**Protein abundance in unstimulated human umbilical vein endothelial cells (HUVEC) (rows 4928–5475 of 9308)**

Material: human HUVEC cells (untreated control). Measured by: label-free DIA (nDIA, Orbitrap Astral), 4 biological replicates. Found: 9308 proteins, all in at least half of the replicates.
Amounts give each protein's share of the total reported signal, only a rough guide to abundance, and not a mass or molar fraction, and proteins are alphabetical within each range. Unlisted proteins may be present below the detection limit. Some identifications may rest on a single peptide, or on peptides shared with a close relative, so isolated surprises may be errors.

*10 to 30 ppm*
ABC-type organic anion transporter ABCA8 (ABCA8); ATP-binding cassette sub-family B member 6 (ABCB6); ATP-binding cassette sub-family D member 1 (ABCD1); Tyrosine-protein kinase ABL2 (ABL2); Actin-binding LIM protein 3 (ABLIM3); Isobutyryl-CoA dehydrogenase, mitochondrial (ACAD8); Peroxisomal succinyl-coenzyme A thioesterase (ACOT4); A disintegrin and metalloproteinase with thrombospondin motifs 4 (ADAMTS4); Adhesion G-protein coupled receptor G1 (ADGRG1); Adhesion G-protein coupled receptor G6 (ADGRG6); ADP-ribosylhydrolase ARH1 (ADPRH); Adipocyte enhancer-binding protein 1 (AEBP1); AF4/FMR2 family member 4 (AFF4); Arf-GAP domain and FG repeat-containing protein 2 (AGFG2); 1-acyl-sn-glycerol-3-phosphate acyltransferase alpha (AGPAT1); 1-acyl-sn-glycerol-3-phosphate acyltransferase delta (AGPAT4); Cytosolic carboxypeptidase 1 (AGTPBP1); Adenosylhomocysteinase 3 (AHCYL2); AFG2-interacting ribosome maturation factor (AIRIM); Adenylate kinase 4, mitochondrial (AK4).
Aldo-keto reductase family 1 member C3 (AKR1C3); Alpha-1,2-mannosyltransferase ALG9 (ALG9); Archaemetzincin-2 (AMZ2); Angiopoietin-related protein 4 (ANGPTL4); Serine/threonine-protein phosphatase 6 regulatory ankyrin repeat subunit C (ANKRD52); Anthrax toxin receptor 2 (ANTXR2); Amyloid beta precursor protein binding family B member 1 (APBB1); Rho GTPase-activating protein 31 (ARHGAP31); Rho GTPase-activating protein 4 (ARHGAP4); Rho guanine nucleotide exchange factor 11 (ARHGEF11); Rho guanine nucleotide exchange factor 17 (ARHGEF17); Rho guanine nucleotide exchange factor 18 (ARHGEF18); ATPase family AAA domain-containing protein 2B (ATAD2B); Autophagy-related protein 2 homolog B (ATG2B); ATP synthase mitochondrial F1 complex assembly factor 1 (ATPAF1); Beta-1,3-glucosyltransferase (B3GLCT); Beta-1,4-glucuronyltransferase 1 (B4GAT1); Bromodomain adjacent to zinc finger domain protein 2A (BAZ2A); Beclin-1 (BECN1); Bridge-like lipid transfer protein family member 2 (BLTP2).
Bridge-like lipid transfer protein family member 3A (BLTP3A); BCL2/adenovirus E1B 19 kDa protein-interacting protein 2 (BNIP2); Biorientation of chromosomes in cell division protein 1 (BOD1); Biorientation of chromosomes in cell division protein 1-like 1 (BOD1L1); Serine hydrolase BPHL (BPHL); Serine/threonine-protein kinase B-raf (BRAF); Bromodomain-containing protein 1 (BRD1); BUD13 homolog (BUD13); Leydig cell tumor 10 kDa protein homolog (C19orf53); Nuclear nucleic acid-binding protein C1D (C1D); Uncharacterized protein C1orf198 (C1orf198); Ashwin (C2orf49); UPF0538 protein C2orf76 (C2orf76); Uncharacterized protein C6orf132 (C6orf132); Splicing factor C9orf78 (C9orf78); Guided entry of tail-anchored proteins factor CAMLG (CAMLG); Calmodulin-regulated spectrin-associated protein 1 (CAMSAP1); Caspase recruitment domain-containing protein 16 (CARD16); Caspase-4 (CASP4); Caspase-8 (CASP8).
Cytosolic arginine sensor for mTORC1 subunit 1 (CASTOR1); Cytosolic arginine sensor for mTORC1 subunit 2 (CASTOR2); E3 ubiquitin-protein ligase Hakai (CBLL1); Thyroid transcription factor 1-associated protein 26 (CCDC59); Coiled-coil domain-containing protein 71L (CCDC71L); Cerebral cavernous malformations 2 protein (CCM2); Cyclin-T1 (CCNT1); Anaphase-promoting complex subunit CDC26 (CDC26); Cdc42 effector protein 2 (CDC42EP2); Cyclin-dependent kinase 13 (CDK13); Cyclin-dependent kinase inhibitor 2A (CDKN2A); CUGBP Elav-like family member 2 (CELF2); Centrosomal protein of 41 kDa (CEP41); Mitochondrial intermembrane space import and assembly protein 40 (CHCHD4); Choline/ethanolamine kinase (CHKB); Chondroitin sulfate synthase 1 (CHSY1); Chromosome transmission fidelity protein 18 homolog (CHTF18); Chromosome transmission fidelity protein 8 homolog (CHTF8); Creatine kinase B-type (CKB); H(+)/Cl(-) exchange transporter 3 (CLCN3).
Claudin domain-containing protein 1 (CLDND1); Chloride intracellular channel protein 3 (CLIC3); Cap-specific mRNA (nucleoside-2'-O-)-methyltransferase 1 (CMTR1); CCR4-NOT transcription complex subunit 4 (CNOT4); Cytochrome c oxidase assembly factor 7 (COA7); Cordon-bleu protein-like 1 (COBLL1); Collagen alpha-1(IV) chain (COL4A1); COMM domain-containing protein 8 (COMMD8); Alpha-crystallin B chain (CRYAB); Very large A-kinase anchor protein (CRYBG3); Transcriptional repressor CTCF (CTCF); Cystathionine gamma-lyase (CTH); Protein CUSTOS (CUSTOS); CXXC-type zinc finger protein 1 (CXXC1); Cytochrome b5 reductase 4 (CYB5R4); Sterol 26-hydroxylase, mitochondrial (CYP27A1); Disheveled-associated activator of morphogenesis 1 (DAAM1); Discoidin, CUB and LCCL domain-containing protein 2 (DCBLD2); mRNA-decapping enzyme 1A (DCP1A); Probable ATP-dependent RNA helicase DDX28 (DDX28).
DENN domain-containing protein 10 (DENND10); DENN domain-containing protein 3 (DENND3); Desmin (DES); Microprocessor complex subunit DGCR8 (DGCR8); Dihydrofolate reductase 2, mitochondrial (DHFR2); Dihydroorotate dehydrogenase (quinone), mitochondrial (DHODH); Short-chain dehydrogenase/reductase 3 (DHRS3); 2-oxoadipate dehydrogenase complex component E1 (DHTKD1); ATP-dependent RNA helicase DHX33 (DHX33); Dickkopf-related protein 3 (DKK3); Dystrophin (DMD); Dynein axonemal heavy chain 7 (DNAH7); DnaJ homolog subfamily C member 16 (DNAJC16); DnaJ homolog subfamily C member 17 (DNAJC17); DnaJ homolog subfamily C member 21 (DNAJC21); Dedicator of cytokinesis protein 10 (DOCK10); Dedicator of cytokinesis protein 5 (DOCK5); UDP-N-acetylglucosamine--dolichyl-phosphate N-acetylglucosaminephosphotransferase (DPAGT1); Dysbindin (DTNBP1); E3 ubiquitin-protein ligase DTX3L (DTX3L).
tRNA-dihydrouridine(20) synthase [NAD(P)+]-like (DUS2); Segment polarity protein dishevelled homolog DVL-3 (DVL3); Protein ecdysoneless homolog (ECD); Evolutionarily conserved signaling intermediate in Toll pathway, mitochondrial (ECSIT); EH domain-binding protein 1 (EHBP1); Eukaryotic translation initiation factor 4E transporter (EIF4ENIF1); Elongin-A (ELOA); Mitochondrial enolase superfamily member 1 (ENOSF1); Band 4.1-like protein 5 (EPB41L5); Epiplakin (EPPK1); Epidermal growth factor receptor kinase substrate 8 (EPS8); Endothelial cell-selective adhesion molecule (ESAM); Ena/VASP-like protein (EVL); Exostosin-2 (EXT2); Acyl-CoA (8-3)-desaturase (FADS1); Protein FAM118B (FAM118B); Protein FAM168A (FAM168A); Myelin-associated neurite-outgrowth inhibitor (FAM168B); Protein FAM3A (FAM3A); Fanconi anemia group I protein (FANCI).
Fatty acyl-CoA reductase 2 (FAR2); FAST kinase domain-containing protein 2, mitochondrial (FASTKD2); F-box only protein 3 (FBXO3); F-box/WD repeat-containing protein 9 (FBXW9); rRNA-processing protein FCF1 homolog (FCF1); IgG receptor FcRn large subunit p51 (FCGRT); F-BAR and double SH3 domains protein 2 (FCHSD2); FYVE, RhoGEF and PH domain-containing protein 5 (FGD5); Friend leukemia integration 1 transcription factor (FLI1); Forkhead box protein K2 (FOXK2); Forkhead box protein P1 (FOXP1); GA-binding protein subunit beta-1 (GABPB1); Galactose-1-phosphate uridylyltransferase (GALT); GAS2-like protein 1 (GAS2L1); Non-lysosomal glucosylceramidase (GBA2); Guanylate-binding protein 3 (GBP3); Gem-associated protein 2 (GEMIN2); Guided entry of tail-anchored proteins factor 1 (GET1); ADP-ribosylation factor-binding protein GGA3 (GGA3); GH3 domain-containing protein (GHDC).
Glycerol kinase (GK); GEM-interacting protein (GMIP); Guanine nucleotide-binding protein subunit alpha-12 (GNA12); Guanine nucleotide-binding protein G(I)/G(S)/G(O) subunit gamma-10 (GNG10); Dihydroxyacetone phosphate acyltransferase (GNPAT); Golgin subfamily A member 1 (GOLGA1); EKC/KEOPS complex subunit GON7 (GON7); Glycerol-3-phosphate acyltransferase 4 (GPAT4); G patch domain-containing protein 8 (GPATCH8); Protein GPR108 (GPR108); Probable G-protein coupled receptor 179 (GPR179); Glutathione S-transferase A5 (GSTA5); Glutathione S-transferase Mu 2 (GSTM2); General transcription factor IIH subunit 3 (GTF2H3); Glucoside xylosyltransferase 1 (GXYLT1); HAUS augmin-like complex subunit 4 (HAUS4); HAUS augmin-like complex subunit 5 (HAUS5); HAUS augmin-like complex subunit 6 (HAUS6); HCLS1-associated protein X-1 (HAX1); 5'-deoxynucleotidase HDDC2 (HDDC2).
Guanosine-3',5'-bis(diphosphate) 3'-pyrophosphohydrolase MESH1 (HDDC3); Heparan-alpha-glucosaminide N-acetyltransferase (HGSNAT); Protein HIRA (HIRA); HIRA-interacting protein 3 (HIRIP3); Helicase-like transcription factor (HLTF); High mobility group nucleosome-binding domain-containing protein 4 (HMGN4); BLOC-2 complex member HPS6 (HPS6); 3-keto-steroid reductase/17-beta-hydroxysteroid dehydrogenase 7 (HSD17B7); Heat shock protein beta-6 (HSPB6); Heat shock protein beta-8 (HSPB8); Hyaluronidase-2 (HYAL2); Iron-sulfur cluster assembly factor IBA57, mitochondrial (IBA57); DNA-binding protein inhibitor ID-1 (ID1); Intraflagellar transport protein 74 homolog (IFT74); Insulin-like growth factor-binding protein 3 (IGFBP3); Interleukin-6 receptor subunit beta (IL6ST); Protein ILRUN (ILRUN); Putative transmembrane protein INAFM2 (INAFM2); Inner centromere protein (INCENP); SOSS complex subunit C (INIP).
Chromatin-remodeling ATPase INO80 (INO80); Integrator complex subunit 10 (INTS10); Integrator complex subunit 15 (INTS15); Integrator complex subunit 2 (INTS2); Integrator complex subunit 8 (INTS8); Integrator complex subunit 9 (INTS9); Interleukin-1 receptor-associated kinase 1 (IRAK1); Iron-responsive element-binding protein 2 (IREB2); Integrin alpha-4 (ITGA4); Integral membrane protein 2B (ITM2B); Protein JTB (JTB); Transcription factor JunD (JUND); KN motif and ankyrin repeat domain-containing protein 3 (KANK3); Keratinocyte-associated transmembrane protein 2 (KCT2); BTB/POZ domain-containing adapter for CUL3-mediated RhoA degradation protein 3 (KCTD10); BTB/POZ domain-containing protein KCTD15 (KCTD15); KH domain-containing, RNA-binding, signal transduction-associated protein 3 (KHDRBS3); Kinesin-like protein KIF21A (KIF21A); Kin of IRRE-like protein 1 (KIRREL1); Kelch domain-containing protein 8A (KLHDC8A).
Histone-lysine N-methyltransferase 2A (KMT2A); Protein KRI1 homolog (KRI1); Keratin, type I cytoskeletal 10 (KRT10); Keratin, type II cytoskeletal 80 (KRT80); Protein KTI12 homolog (KTI12); Low-density lipoprotein receptor (LDLR); Galectin-3-binding protein (LGALS3BP); Galectin-9B (LGALS9B); LIM and senescent cell antigen-like-containing domain protein 2 (LIMS2); Lon protease homolog 2, peroxisomal (LONP2); Acyl-CoA:lysophosphatidylglycerol acyltransferase 1 (LPGAT1); Leupaxin (LPXN); Protein LRATD2 (LRATD2); Leucine-rich repeat and calponin homology domain-containing protein 4 (LRCH4); Latent-transforming growth factor beta-binding protein 3 (LTBP3); Tyrosine-protein kinase Lyn (LYN); MAD2L1-binding protein (MAD2L1BP); Melanoma-associated antigen D1 (MAGED1); Protein mago nashi homolog (MAGOH); Protein MANBAL (MANBAL).
Dual specificity mitogen-activated protein kinase kinase 7 (MAP2K7); Mitogen-activated protein kinase kinase kinase 4 (MAP3K4); Mitogen-activated protein kinase 4 (MAPK4); Mitogen-activated protein kinase 8 (MAPK8); Protein max (MAX); Malonyl-CoA-acyl carrier protein transacylase, mitochondrial (MCAT); Colorectal mutant cancer protein (MCC); Methylmalonyl-CoA epimerase, mitochondrial (MCEE); Induced myeloid leukemia cell differentiation protein Mcl-1 (MCL1); Mediator of RNA polymerase II transcription subunit 16 (MED16); Mediator of RNA polymerase II transcription subunit 22 (MED22); Mediator of RNA polymerase II transcription subunit 29 (MED29); MICAL-like protein 2 (MICALL2); MICOS complex subunit MIC13 (MICOS13); GATOR2 complex protein MIOS (MIOS); MIT domain-containing protein 1 (MITD1); Protein AF1q (MLLT11); Malonyl-CoA decarboxylase, mitochondrial (MLYCD); Neprilysin (MME); Protein MMP24OS (MMP24OS).
MORC family CW-type zinc finger protein 3 (MORC3); C-type mannose receptor 2 (MRC2); Small ribosomal subunit protein uS12m (MRPS12); Small ribosomal subunit protein mS40 (MRPS18B); Myb/SANT-like DNA-binding domain-containing protein 2 (MSANTD2); DNA mismatch repair protein Msh3 (MSH3); NADH-ubiquinone oxidoreductase chain 4 (MT-ND4); Mitochondrial amidoxime reducing component 2 (MTARC2); Methenyltetrahydrofolate synthase domain-containing protein (MTHFSD); Translation initiation factor IF-2, mitochondrial (MTIF2); Myotubularin-related protein 9 (MTMR9); Unconventional myosin-X (MYO10); Rab effector MyRIP (MYRIP); Mitotic-spindle organizing protein 1 (MZT1); N-alpha-acetyltransferase 16, NatA auxiliary subunit (NAA16); N-alpha-acetyltransferase 20 (NAA20); Arylamine N-acetyltransferase 1 (NAT1); Kinetochore protein NDC80 homolog (NDC80); NADH dehydrogenase [ubiquinone] flavoprotein 3, mitochondrial (NDUFV3); Neuronal growth regulator 1 (NEGR1).
Nucleolus and neural progenitor protein (NEPRO); NF-kappa-B inhibitor epsilon (NFKBIE); Neuroguidin (NGDN); NHS-like protein 3 (NHSL3); Nipped-B-like protein (NIPBL); NF-kappa-B-activating protein (NKAP); NLR family member X1 (NLRX1); Nucleoside diphosphate kinase, mitochondrial (NME4); Nucleolar MIF4G domain-containing protein 1 (NOM1); Nitric oxide synthase 3 (NOS3); Neurogenic locus notch homolog protein 1 (NOTCH1); Neurogenic locus notch homolog protein 2 (NOTCH2); RNA-binding protein Nova-2 (NOVA2); Glucocorticoid receptor (NR3C1); Nuclear receptor subfamily 4 group A member 3 (NR4A3); 7-methylguanosine phosphate-specific 5'-nucleotidase (NT5C3B); 5'-nucleotidase domain-containing protein 3 (NT5DC3); Protein N-terminal asparagine amidohydrolase (NTAN1); Tudor-interacting repair regulator protein (NUDT16L1); Acyl-coenzyme A diphosphatase NUDT19 (NUDT19).
Dehydrodolichyl diphosphate synthase complex subunit NUS1 (NUS1); NTF2-related export protein 1 (NXT1); Prolyl 3-hydroxylase OGFOD1 (OGFOD1); Metalloendopeptidase OMA1, mitochondrial (OMA1); Origin recognition complex subunit 3 (ORC3); Oxysterol-binding protein-related protein 1 (OSBPL1A); Ubiquitin thioesterase otulin (OTULIN); Oxidoreductase NAD-binding domain-containing protein 1 (OXNAD1); ATPase PAAT (PAAT); Protein kinase C and casein kinase substrate in neurons protein 3 (PACSIN3); Presenilin-associated rhomboid-like protein, mitochondrial (PARL); Pterin-4-alpha-carbinolamine dehydratase 2 (PCBD2); Polycomb group RING finger protein 2 (PCGF2); Pericentrin (PCNT); Myomegalin (PDE4DIP); Putative 3-phosphoinositide-dependent protein kinase 2 (PDPK2P); p53 and DNA damage-regulated protein 1 (PDRG1); PDZ domain-containing protein 8 (PDZD8); 6-phosphofructo-2-kinase/fructose-2,6-bisphosphatase 3 (PFKFB3); Phagosome assembly factor 1 (PHAF1).
PHD finger protein 14 (PHF14); PHD finger protein 20-like protein 1 (PHF20L1); PHD finger protein 3 (PHF3); Phosphorylase b kinase regulatory subunit alpha, liver isoform (PHKA2); Phosphorylase b kinase regulatory subunit beta (PHKB); Phosphorylase b kinase gamma catalytic chain, liver/testis isoform (PHKG2); PHD and RING finger domain-containing protein 1 (PHRF1); E3 SUMO-protein ligase PIAS2 (PIAS2); PRKCA-binding protein (PICK1); GPI ethanolamine phosphate transferase 3, catalytic subunit (PIGO); GPI-anchor transamidase component PIGU (PIGU); Phosphatidylinositol 3-kinase regulatory subunit alpha (PIK3R1); PIN2/TERF1-interacting telomerase inhibitor 1 (PINX1); Phosphatidylinositol 5-phosphate 4-kinase type-2 alpha (PIP4K2A); Phosphatidylinositol 4-phosphate 5-kinase type-1 gamma (PIP5K1C); Urokinase-type plasminogen activator (PLAU); Plastin-1 (PLS1); Phospholipid scramblase 3 (PLSCR3); Plexin-B3 (PLXNB3); DNA polymerase delta subunit 2 (POLD2).
DNA polymerase epsilon subunit 4 (POLE4); DNA polymerase subunit gamma-1 (POLG); DNA polymerase eta (POLH); DNA-directed RNA polymerase II subunit GRINL1A (POLR2M); DNA-directed RNA polymerase III subunit RPC4 (POLR3D); Protein O-linked-mannose beta-1,4-N-acetylglucosaminyltransferase 2 (POMGNT2); Ribonuclease P protein subunit p20 (POP7); E3 ubiquitin-protein ligase PPP1R11 (PPP1R11); Protease-associated domain-containing protein 1 (PRADC1); Prolyl endopeptidase-like (PREPL); DNA primase large subunit (PRIM2); cAMP-dependent protein kinase type I-beta regulatory subunit (PRKAR1B); Mitochondrial ribonuclease P catalytic subunit (PRORP); Phosphoribosyltransferase domain-containing protein 1 (PRTFDC1); Prostaglandin reductase 2 (PTGR2); Phosphatidylglycerophosphatase and protein-tyrosine phosphatase 1 (PTPMT1); Receptor-type tyrosine-protein phosphatase gamma (PTPRG); Ras-related protein Rab-7L1 (RAB29); Rab9 effector protein with kelch motifs (RABEPK); Ras-related protein Rap-2c (RAP2C).
Rap guanine nucleotide exchange factor 1 (RAPGEF1); Rap guanine nucleotide exchange factor 6 (RAPGEF6); RAS protein activator like-3 (RASAL3); RNA-binding protein 6 (RBM6); RNA-binding motif protein, X-linked 2 (RBMX2); RNA binding motif protein, X-linked-like-1 (RBMXL1); REST corepressor 3 (RCOR3); Receptor expression-enhancing protein 4 (REEP4); RAB11-binding protein RELCH (RELCH); Arginine-glutamic acid dipeptide repeats protein (RERE); RNA exonuclease 4 (REXO4); Refilin-B (RFLNB); Ral guanine nucleotide dissociation stimulator-like 2 (RGL2); Ras and Rab interactor 2 (RIN2); Serine/threonine-protein kinase RIO1 (RIOK1); E3 ubiquitin-protein transferase RMND5A (RMND5A); Ribonuclease H2 subunit C (RNASEH2C); E3 ubiquitin-protein ligase RNF123 (RNF123); E3 ubiquitin-protein ligase RNF31 (RNF31); Roundabout homolog 4 (ROBO4).
Ribonuclease P protein subunit p25 (RPP25); Ribonuclease P protein subunit p25-like protein (RPP25L); Ribonuclease P protein subunit p40 (RPP40); Ribosomal protein S6 kinase beta-2 (RPS6KB2); NAD(P)H oxidoreductase RTN4IP1, mitochondrial (RTN4IP1); RUS family member 1 (RUSF1); Retinoic acid receptor RXR-alpha (RXRA); Sterile alpha motif domain-containing protein 9-like (SAMD9L); SAM and SH3 domain-containing protein 1 (SASH1); Myotubularin-related protein 5 (SBF1); Protein strawberry notch homolog 2 (SBNO2); Scavenger receptor class F member 1 (SCARF1); Secernin-3 (SCRN3); Splicing regulator SDE2 (SDE2); Signal peptidase complex catalytic subunit SEC11C (SEC11C); Selenoprotein M (SELENOM); Selenoprotein S (SELENOS); Thioredoxin reductase-like selenoprotein T (SELENOT); Selenide, water dikinase 2 (SEPHS2); Glia-derived nexin (SERPINE2).
Histone-lysine N-methyltransferase SETDB1 (SETDB1); Protein Shroom2 (SHROOM2); Signal-induced proliferation-associated 1-like protein 1 (SIPA1L1); Solute carrier family 12 member 7 (SLC12A7); Sialin (SLC17A5); Neutral amino acid transporter A (SLC1A4); Mitochondrial ornithine transporter 1 (SLC25A15); Peroxisomal membrane protein PMP34 (SLC25A17); Long-chain fatty acid transport protein 3 (SLC27A3); Long-chain fatty acid transport protein 5 (SLC27A5); High affinity copper uptake protein 1 (SLC31A1); Solute carrier family 35 member E1 (SLC35E1); Solute carrier family 35 member F6 (SLC35F6); Sodium-coupled neutral amino acid symporter 1 (SLC38A1); Solute carrier family 38 member 10 (SLC38A10); Metal cation symporter ZIP14 (SLC39A14); Anion exchange protein 2 (SLC4A2); Cystine/glutamate transporter (SLC7A11); Sarcolemmal membrane-associated protein (SLMAP); Stromal membrane-associated protein 1 (SMAP1).
SWI/SNF-related matrix-associated actin-dependent regulator of chromatin subfamily A containing DEAD/H box 1 (SMARCAD1); SWI/SNF-related matrix-associated actin-dependent regulator of chromatin subfamily A-like protein 1 (SMARCAL1); SWI/SNF-related matrix-associated actin-dependent regulator of chromatin subfamily D member 1 (SMARCD1); Essential MCU regulator, mitochondrial (SMDT1); Nonsense-mediated mRNA decay factor SMG9 (SMG9); Survival motor neuron protein (SMN1); Smoothelin (SMTN); Sorting nexin-24 (SNX24); Sortilin (SORT1); Spermatogenesis-associated protein 20 (SPATA20); Kinetochore protein Spc25 (SPC25); Cytospin-B (SPECC1); Msx2-interacting protein (SPEN); 28S rRNA (uridine-N(3))-methyltransferase (SPOUT1); Protein SPT2 homolog (SPTY2D1); Squalene monooxygenase (SQLE); Splicing regulatory glutamine/lysine-rich protein 1 (SREK1); Single-stranded DNA-binding protein 3 (SSBP3); STEAP1 protein (STEAP1); Metalloreductase STEAP3 (STEAP3).
Serine/threonine-protein kinase 17A (STK17A); Syntaxin-17 (STX17); Syntaxin-18 (STX18); Syntaxin-binding protein 5 (STXBP5); Sin3 histone deacetylase corepressor complex component SDS3 (SUDS3); Formylglycine-generating enzyme (SUMF1); Small ubiquitin-related modifier 3 (SUMO3); Sulfite oxidase, mitochondrial (SUOX); Polycomb protein SUZ12 (SUZ12); Synemin (SYNM); Synergin gamma (SYNRG); Synaptotagmin-like protein 4 (SYTL4); TRAF family member-associated NF-kappa-B activator (TANK); Protein TASOR (TASOR); TBC1 domain family member 22B (TBC1D22B); TBC domain-containing protein kinase-like protein (TBCK); Transcription elongation factor A protein-like 3 (TCEAL3); Transcription factor 12 (TCF12); Tyrosyl-DNA phosphodiesterase 1 (TDP1); Tyrosyl-DNA phosphodiesterase 2 (TDP2).
Angiopoietin-1 receptor (TEK); Teneurin-3 (TENM3); Telomeric repeat-binding factor 2 (TERF2); Testis-expressed protein 2 (TEX2); Protein TEX261 (TEX261); Transcription factor Dp-1 (TFDP1); Tissue factor pathway inhibitor (TFPI); THO complex subunit 7 (THOC7); Mitochondrial import inner membrane translocase subunit Tim29 (TIMM29); Tight junction-associated protein 1 (TJAP1); Transducin-like enhancer protein 3 (TLE3); Delta(14)-sterol reductase TM7SF2 (TM7SF2); Complex I assembly factor TMEM126B, mitochondrial (TMEM126B); Transmembrane protein 177 (TMEM177); Transmembrane protein 179B (TMEM179B); Membralin (TMEM259); Transmembrane protein 41A (TMEM41A); Mechanosensitive cation channel TMEM63A (TMEM63A); Mechanosensitive cation channel TMEM63B (TMEM63B); Trimethyllysine dioxygenase, mitochondrial (TMLHE).
Thymosin beta-15B (TMSB15B); TNFAIP3-interacting protein 1 (TNIP1); Trinucleotide repeat-containing gene 18 protein (TNRC18); Tensin-2 (TNS2); TOM1-like protein 1 (TOM1L1); Cellular tumor antigen p53 (TP53); Targeting protein for Xklp2 (TPX2); TraB domain-containing protein (TRABD); TRAF-type zinc finger domain-containing protein 1 (TRAFD1); Trafficking protein particle complex subunit 11 (TRAPPC11); Trafficking protein particle complex subunit 13 (TRAPPC13); Trafficking protein particle complex subunit 6B (TRAPPC6B); TP53-regulated inhibitor of apoptosis 1 (TRIAP1); Tripartite motif-containing protein 5 (TRIM5); tRNA (guanine(27)-N(2))-dimethyltransferase (TRMT1L); tRNA (adenine(58)-N(1))-methyltransferase non-catalytic subunit TRM6 (TRMT6); tRNA (adenine(58)-N(1))-methyltransferase, mitochondrial (TRMT61B); Transient receptor potential cation channel subfamily M member 4 (TRPM4); Pseudouridylate synthase TRUB1 (TRUB1); tRNA-splicing endonuclease subunit Sen15 (TSEN15).
Tetratricopeptide repeat protein 17 (TTC17); TELO2-interacting protein 1 homolog (TTI1); Dual specificity protein kinase TTK (TTK); Tubulin--tyrosine ligase (TTL); Tubulin alpha chain-like 3 (TUBAL3); Gamma-tubulin complex component 4 (TUBGCP4); Dolichyl-diphosphooligosaccharide--protein glycosyltransferase subunit TUSC3 (TUSC3); Speckle targeted PIP5K1A-regulated poly(A) polymerase (TUT1); Terminal uridylyltransferase 7 (TUT7); Thioredoxin domain-containing protein 15 (TXNDC15); Ubiquitin-associated domain-containing protein 2 (UBAC2); Ubiquitin-associated and SH3 domain-containing protein B (UBASH3B); Upstream-binding protein 1 (UBP1); Ubiquitin domain-containing protein 1 (UBTD1); Uridine-cytidine kinase-like 1 (UCKL1); Uracil-DNA glycosylase (UNG); Regulator of nonsense transcripts 3B (UPF3B); Uridine phosphorylase 1 (UPP1); Ubiquinol-cytochrome c reductase complex assembly factor 6 (UQCC6); Nucleolar pre-ribosomal-associated protein 1 (URB1).
Ubiquitin carboxyl-terminal hydrolase 28 (USP28); Vascular endothelial zinc finger 1 (VEZF1); Vacuolar protein sorting-associated protein 41 homolog (VPS41); Syndetin (VPS50); Vacuolar protein sorting-associated protein 8 homolog (VPS8); Wings apart-like protein homolog (WAPL); Tryptophan--tRNA ligase, mitochondrial (WARS2); WD repeat and HMG-box DNA-binding protein 1 (WDHD1); WD repeat-containing protein 37 (WDR37); WD repeat-containing protein 91 (WDR91); WD repeat domain phosphoinositide-interacting protein 1 (WIPI1); NEDD4-like E3 ubiquitin-protein ligase WWP1 (WWP1); DNA repair protein complementing XP-C cells (XPC); Endoribonuclease YbeY (YBEY); Protein yippee-like 5 (YPEL5); Zinc finger E-box-binding homeobox 1 (ZEB1); AN1-type zinc finger protein 1 (ZFAND1); Zinc finger FYVE domain-containing protein 16 (ZFYVE16); Zinc finger CCCH-type with G patch domain-containing protein (ZGPAT); Zinc finger matrin-type protein 2 (ZMAT2).
Zinc finger MYM-type protein 2 (ZMYM2); Zinc finger protein 428 (ZNF428); Zinc finger protein 512 (ZNF512); Zinc finger protein 592 (ZNF592); Zinc finger protein 609 (ZNF609); Zinc finger protein 800 (ZNF800); NFX1-type zinc finger-containing protein 1 (ZNFX1); Protein zyg-11 homolog B (ZYG11B).